Mpp1 – 55 kDa erythrocyte membrane protein, Mus musculus (entries 1 to 201 of 403)

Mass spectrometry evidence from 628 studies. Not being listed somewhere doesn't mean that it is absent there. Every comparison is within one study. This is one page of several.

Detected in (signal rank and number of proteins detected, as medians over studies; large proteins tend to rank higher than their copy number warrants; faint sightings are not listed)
reticulocytes; no. 95 of 2000 (1 study)
liver endothelial cells; no. 260 of 4100 (1 study)
macrophages; no. 340 of 5500 (2 studies, 260 to 420)
Hoxb8-derived macrophages; no. 490 of 5100 (2 studies, 440 to 530)
osteoclasts; no. 410 of 3400 (1 study)
small intestine epithelium; no. 470 of 4200 (2 studies, 310 to 630)
kidney tubules; no. 570 of 6100 (2 studies, 530 to 600)
epididymal white adipose tissue; no. 520 of 4800 (5 studies, 430 to 620)
intestinal villus; no. 250 of 1000 (1 study)
visceral adipose tissue; no. 640 of 6300 (2 studies, 520 to 760)
bone marrow-derived macrophages; no. 490 of 3600 (13 studies, middle half 450 to 600)
E0771 cells; no. 640 of 6000 (1 study)
gonadal adipose tissue; no. 680 of 6400 (1 study)
spleen; no. 700 of 6300 (12 studies, middle half 550 to 1100)
subcutaneous white adipose tissue; no. 700 of 6100 (3 studies, 380 to 900)
preosteoclasts; no. 670 of 5600 (1 study)
C2C12 cells; no. 780 of 7200 (1 study)
kidney; no. 630 of 4600 (29 studies, middle half 490 to 800)
subcutaneous adipose tissue; no. 740 of 6200 (2 studies, 450 to 1000)
cultured microglia; no. 830 of 7000 (1 study)
blood basophils; no. 610 of 3700 (1 study)
thymus; no. 910 of 7800 (3 studies, 690 to 1700)
small intestine; no. 810 of 6000 (2 studies, 740 to 880)
IMG microglial cells; no. 930 of 7700 (2 studies, 770 to 1100)
bone marrow-derived macrophages (Mus musculus with Mycobacterium avium); no. 500 of 2100 (1 study)
peritoneal macrophages; no. 890 of 6800 (1 study)
Hoxb8-derived neutrophils; no. 680 of 3900 (1 study)
blood myeloid cells; no. 880 of 6000 (1 study)
iKras PDAC cells; no. 830 of 5100 (1 study)
gonadal white adipocytes; no. 1000 of 7600 (1 study)
adipose tissue; no. 960 of 6500 (1 study)
KPK cells; no. 740 of 3700 (1 study)
ventral tegmental area; no. 700 of 3200 (1 study)
kidney cortex; no. 510 of 1700 (2 studies, 380 to 650)
Renca cells; no. 390 of 920 (1 study)
femur; no. 1000 of 6200 (1 study)
ileum; no. 1000 of 6100 (1 study)
peripheral nerve; no. 730 of 2900 (1 study)
thalamus; no. 1300 of 8800 (1 study)
pelvis; no. 1100 of 6100 (1 study)
TtT/GF cells; no. 620 of 2000 (1 study)
bone marrow pro/pre-B cells; no. 930 of 4200 (1 study)
brown adipose tissue; no. 960 of 4300 (11 studies, middle half 880 to 1100)
podocytes; no. 1300 of 7400 (1 study)
aorta; no. 960 of 4200 (2 studies, 580 to 1300)
nucleus accumbens; no. 1100 of 5400 (1 study)
bone marrow; no. 760 of 2600 (5 studies, 430 to 1000)
blastocyst; no. 1000 of 4400 (3 studies, 870 to 3000)
kidney (Mus musculus with Mouse kidney parvovirus); no. 680 of 2100 (1 study)
bEnd.3 cells; no. 1100 of 5300 (2 studies, 1000 to 1200)
tenocytes; no. 1200 of 6200 (1 study)
lineage-negative bone marrow cells; no. 970 of 4000 (1 study)
forearm bone; no. 1200 of 6400 (1 study)
bone marrow monocytes; no. 990 of 4100 (1 study)
splenic red pulp macrophages; no. 1300 of 6400 (1 study)
skin fibroblasts; no. 1200 of 5400 (1 study)
BV-2 cells; no. 1200 of 6000 (5 studies, 560 to 2400)
intestinal organoids; no. 1200 of 5300 (2 studies, 970 to 1400)
dorsal root ganglion macrophages; no. 700 of 1900 (1 study)
GT1-7 cells; no. 1000 of 3700 (1 study)
intestine; no. 1300 of 6000 (4 studies, 980 to 1500)
spinal cord macrophages; no. 1500 of 8400 (1 study)
J774A.1 cells; no. 1300 of 5900 (1 study)
cardiac endothelial cells; no. 800 of 2100 (1 study)
jejunum; no. 1200 of 4500 (4 studies, 570 to 2300)
KP-1 cells; no. 1000 of 3600 (1 study)
mammary tumor cells; no. 910 of 2700 (1 study)
alveolar macrophages; no. 1100 of 4000 (1 study)
immortalized bone marrow-derived macrophages; no. 1200 of 4400 (5 studies, 870 to 1700)
cortical astrocytes; no. 1400 of 6500 (1 study)
immortalized macrophages; no. 1000 of 3400 (2 studies, 780 to 1300)
muscle; no. 1100 of 3500 (2 studies, 840 to 1300)
muscle stem cells; no. 1400 of 5900 (2 studies, 1300 to 1500)
liver sinusoidal endothelial cells; no. 1500 of 6500 (1 study)
lung; no. 1400 of 5400 (20 studies, middle half 820 to 1800)
hepatoma cells; no. 1700 of 8600 (1 study)
monocytic MDSCs; no. 820 of 1900 (1 study)
sciatic nerve; no. 1400 of 5500 (6 studies, 720 to 2100)
embryonic fibroblasts; no. 1300 of 5000 (25 studies, middle half 1200 to 1600)
right atrium; no. 1400 of 5500 (2 studies, 860 to 2000)
colon epithelial cells; no. 1600 of 6800 (3 studies, 940 to 3100)
dorsal root ganglion; no. 1700 of 7900 (3 studies, 1200 to 2800)
intestinal crypt (Paneth cell-enriched); no. 620 of 1000 (1 study)
calvaria; no. 1400 of 4600 (1 study)
midbrain; no. 1400 of 5100 (1 study)
ML-1 cells; no. 1700 of 7000 (1 study)
astrocytes; no. 1700 of 6800 (2 studies, 620 to 2700)
calvarial osteoblasts; no. 1400 of 4800 (1 study)
CLU177 cells; no. 1300 of 4100 (1 study)
RAW264.7 cells; no. 1500 of 5100 (4 studies, 520 to 1600)
RIL-175 cells; no. 910 of 1900 (1 study)
cortex; no. 1500 of 5400 (2 studies, 1200 to 1800)
N9 microglia; no. 1700 of 6300 (1 study)
pre-B cells; no. 1200 of 3000 (2 studies, 930 to 1400)
bone marrow neutrophils; no. 1300 of 4000 (3 studies, 1300 to 1400)
cerebellum; no. 1400 of 4500 (10 studies, middle half 1100 to 2000)
hypothalamus; no. 1700 of 6200 (6 studies, 1200 to 2800)
synovial fluid cells; no. 1200 of 3100 (1 study)
lung adenocarcinoma cells; no. 1600 of 5500 (1 study)
right ventricle; no. 1500 of 4900 (3 studies, 1200 to 3400)
glomerulus; no. 1400 of 4200 (5 studies, 860 to 2100)
Th17 cells; no. 1700 of 6000 (1 study)
neuroblastoma tumor; no. 2000 of 8200 (2 studies, 1200 to 2700)
leukemia stem cells; no. 1700 of 6100 (2 studies, 1500 to 1900)
peritoneal exudate cells; no. 1500 of 4700 (1 study)
glomeruli; no. 2200 of 9700 (1 study)
preCFU-E bone marrow progenitors; no. 1500 of 4400 (1 study)
LLC cells; no. 1600 of 5500 (1 study)
pancreatic cancer cells; no. 1900 of 7100 (1 study)
AML cells; no. 1700 of 5600 (1 study)
blood plasma; no. 1100 of 2400 (1 study)
cochlea; no. 810 of 1300 (1 study)
spinal cord; no. 1300 of 3300 (5 studies, 1000 to 1500)
fibroblasts; no. 1800 of 6400 (2 studies, 1700 to 1900)
paw skin; no. 1900 of 6900 (2 studies, 1700 to 2100)
pericytes; no. 1600 of 5000 (1 study)
liver-recruited macrophages; no. 1600 of 4600 (1 study)
B cells; no. 1900 of 6800 (2 studies, 1400 to 2400)
forebrain; no. 2000 of 7600 (1 study)
left atrium; no. 1700 of 5300 (2 studies, 1100 to 2300)
lymph node fibroblastic reticular cells; no. 1200 of 2800 (1 study)
diaphragm; no. 1800 of 6100 (1 study)
kidney glomerulus; no. 2200 of 8800 (1 study)
LM3 cells; no. 1800 of 5800 (1 study)
nucleus pulposus; no. 1600 of 4300 (1 study)
preMegE bone marrow progenitors; no. 1600 of 4200 (1 study)
abscess interface (Mus musculus with Staphylococcus aureus); no. 1100 of 2200 (1 study)
brain; no. 1800 of 5300 (41 studies, middle half 1500 to 2400)
cecum; no. 1600 of 4200 (1 study)
Purkinje cells; no. 1300 of 2600 (1 study)
brainstem; no. 1800 of 5000 (2 studies, 1700 to 1800)
striatum; no. 1900 of 5400 (8 studies, middle half 1600 to 2100)
neural retina; no. 2000 of 6200 (2 studies, 1800 to 2300)
renal proximal tubule cells; no. 1200 of 2000 (1 study)
3T3-L1 adipocytes; no. 1400 of 3000 (1 study)
microglia; no. 1900 of 5600 (10 studies, middle half 1600 to 2700)
prefrontal cortex; no. 2000 of 5600 (4 studies, 1400 to 3500)
activated CD4+ T cells; no. 1800 of 4600 (2 studies, 1700 to 1800)
blood progenitor cells; no. 2400 of 8300 (1 study)
lung tumor-derived cells; no. 1100 of 1800 (1 study)
spleen B cells; no. 2000 of 5900 (2 studies, 1900 to 2200)
frontal cortex; no. 2000 of 5400 (2 studies, 1800 to 2100)
cortico-hippocampal neurons; no. 1600 of 3800 (1 study)
pluripotent stem cells; no. 2200 of 7000 (1 study)
cerebral cortex; no. 1900 of 5000 (13 studies, middle half 1600 to 2300)
MIN6 cells; no. 2000 of 5600 (2 studies, 2000 to 2100)
corpus callosum; no. 1900 of 5100 (2 studies, 1900 to 2000)
MH22a cells; no. 2200 of 6300 (1 study)
B16-F10 cells; no. 2300 of 7400 (1 study)
kidney abscess (Mus musculus with Staphylococcus aureus); no. 1300 of 2100 (1 study)
mammary xenograft tumor (Homo sapiens with Mus musculus); no. 2500 of 8100 (1 study)
cecal submucosal edema; no. 1300 of 2100 (1 study)
MPC3 cells; no. 1400 of 2500 (1 study)
CD4+ T cells; no. 2400 of 7100 (7 studies, 1800 to 4100)
RAW264.7 cells (Mus musculus with Streptococcus suis); no. 1500 of 2800 (1 study)
bone marrow-derived dendritic cells (Mus musculus with Murine coronavirus); no. 1400 of 2600 (1 study)
hematopoietic progenitor cells; no. 2300 of 6600 (1 study)
large intestine; no. 2500 of 7300 (1 study)
NIH-3T3 cells; no. 2000 of 4900 (7 studies, 1300 to 3600)
hippocampal neurons; no. 2500 of 7300 (2 studies, 2200 to 2800)
hippocampus; no. 2000 of 4500 (36 studies, middle half 1600 to 2100)
liver; no. 2100 of 5200 (69 studies, middle half 1800 to 2400)
NCU10K cells; no. 1800 of 3600 (1 study)
bone marrow inflammatory monocytes; no. 2400 of 6700 (1 study)
T cells; no. 2300 of 6100 (3 studies, 2300 to 2900)
naive CD4+ T cells; no. 1900 of 4200 (2 studies, 1800 to 2100)
dentate gyrus; no. 2100 of 4700 (1 study)
small cell lung cancer cells; no. 2300 of 5700 (1 study)
γδT17 cells; no. 2300 of 6100 (1 study)
lung neutrophils; no. 1900 of 4000 (2 studies, 1300 to 2500)
Hepa 1-6 cells; no. 2400 of 6100 (2 studies, 2000 to 2800)
kidney medullary cells; no. 2000 of 4200 (1 study)
aortic root; no. 1500 of 2400 (1 study)
activated B cells; no. 2700 of 7800 (2 studies, 2300 to 3200)
colon; no. 2700 of 7500 (5 studies, 2500 to 4200)
retina; no. 2100 of 4500 (10 studies, middle half 1800 to 2400)
cancer-associated fibroblasts; no. 2300 of 5500 (1 study)
cerebral microvessels; no. 1500 of 2300 (1 study)
Ba/F3 cells; no. 2300 of 5300 (2 studies, 2100 to 2500)
heart; no. 2100 of 4300 (20 studies, middle half 1400 to 2500)
B16 cells; no. 2400 of 5600 (1 study)
olfactory bulb; no. 2300 of 5200 (2 studies, 2200 to 2500)
brain endothelial cells; no. 2100 of 4300 (3 studies, 1900 to 2800)
heart left ventricle; no. 2300 of 5000 (3 studies, 1300 to 2700)
lung tumor; no. 2300 of 5000 (2 studies)
mixed forebrain culture; no. 1900 of 3300 (1 study)
T-cell blasts; no. 2100 of 4100 (1 study)
peritoneal mast cells; no. 2300 of 4700 (1 study)
Pfa1 embryonic fibroblasts; no. 1700 of 2800 (1 study)
bone marrow-derived dendritic cells; no. 1800 of 2900 (2 studies, 1700 to 1900)
CD8+ T cells; no. 2700 of 6700 (12 studies, middle half 2300 to 3200)
stomach; no. 2900 of 7700 (3 studies, 2100 to 3000)
primary myoblasts; no. 2400 of 5000 (2 studies, 2200 to 2600)
lung fibroblasts; no. 2800 of 7100 (1 study)
activated splenocytes; no. 2400 of 5000 (1 study)
ovary; no. 2800 of 6900 (2 studies)
pancreas; no. 2900 of 7400 (2 studies, 2800 to 3100)
Pfa1 cells; no. 2200 of 4100 (1 study)
thoracic aorta; no. 3000 of 7900 (1 study)
pancreatic epithelial cells; no. 2500 of 5400 (1 study)
C2C12 myotubes; no. 2500 of 5400 (2 studies, 1900 to 3100)